Callithrix jacchus FLNA – Filamin A

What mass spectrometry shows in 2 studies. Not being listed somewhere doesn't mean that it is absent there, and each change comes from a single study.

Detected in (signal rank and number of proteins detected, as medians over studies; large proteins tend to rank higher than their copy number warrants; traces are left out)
testicular peritubular cells — no. 3 of 2200 (1 study)
testis — no. 43 of 2500 (1 study)

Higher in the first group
bleomycin (25 µg/ml, 24 h, analysed after 10 days) vs DMSO vehicle [immortalized marmoset testicular peritubular cells (iMKTPC) in culture]: 1.8× (n=4)